Title: Inhibitor of nuclear factor kappa-B kinase-interacting protein (Ikbip) in Rattus norvegicus

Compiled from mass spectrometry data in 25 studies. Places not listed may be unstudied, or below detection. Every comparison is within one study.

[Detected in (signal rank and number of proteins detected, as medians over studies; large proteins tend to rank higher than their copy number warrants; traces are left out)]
• bone marrow mesenchymal stromal cells	#410 of 7300 (1 study)
• biotube graft	#300 of 1600 (1 study)
• RCS cells	#590 of 3400 (1 study)
• cardiac fibroblasts	#700 of 2800 (1 study)
• C6 cells	#690 of 1300 (1 study)
• atrial cardiomyocytes	#1300 of 4400 (1 study)
• skin	#540 of 780 (1 study)
• cardiomyocytes	#1300 of 4000 (3 studies, 1300 to 1500)
• astrocytes	#1500 of 3700 (1 study)
• cardiomyocyte-neuron co-culture	#1600 of 2500 (1 study)
• cultured neuronal cells	#2700 of 6300 (1 study)
• PC12 cells	#2300 of 3600 (1 study)
• heart	#3500 of 6700 (1 study)
• cortical neurons	#2900 of 4700 (1 study)
• primitive heart tube	#3900 of 7100 (1 study)
• spinal cord	#4100 of 7100 (1 study)
• glomerulus	#3900 of 6200 (1 study)
• left atrium	#3900 of 5600 (1 study)
• heart primordium	#4400 of 7200 (1 study)
• INS-1E cells	#7100 of 10000 (1 study)

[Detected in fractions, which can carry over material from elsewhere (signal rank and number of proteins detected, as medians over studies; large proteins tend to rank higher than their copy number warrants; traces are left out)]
• L6 myoblasts, membranes	#110 of 6200 (1 study)

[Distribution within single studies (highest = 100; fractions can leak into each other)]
• angiotumoroids 100, tumor cell spheroids 73, microvascular fragment spheroids 47

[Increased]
• angiotumoroid (tumor cells plus microvascular fragments) vs microvascular fragment spheroid — angiotumoroids of primary rat breast tumor cells co-cultured with adipose-derived microvascular fragments in low-attachment culture vs spheroids of rat adipose-derived microvascular fragments grown in low-attachment culture — 2.1x (n=4)
• Tbx18 transduction vs GFP transduction — neonatal rat ventricular myocytes in culture — 1.5x (n=5)

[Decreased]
• thapsigargin 200 nM (16 h) vs untreated — rat INS-1E insulinoma cells — 1.5x (n=2)
• thapsigargin 200 nM (24 h) vs untreated — rat INS-1E insulinoma cells — 1.6x (n=2)
• 3 days of differentiation vs undifferentiated myoblasts — membrane-enriched fraction of rat L6 myoblast cell line differentiated into myotubes — 2x (n=3)
• 7-day myotubes vs undifferentiated myoblasts — membrane-enriched fraction of rat L6 myoblast cell line differentiated into myotubes — 2.9x (n=3)

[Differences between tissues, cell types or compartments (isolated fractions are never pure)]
• cardiac fibroblasts vs cardiomyocytes — Rattus norvegicus — 3.1x higher (n=3)
• defect callus with scaffold vs contralateral bone, non-diabetic rats, 21 days — femoral bone tissue of rats — 1.8x higher (n=4)
• defect callus with scaffold vs contralateral bone, diabetic rats, 21 days — femoral bone tissue of rats — 1.6x higher (n=4)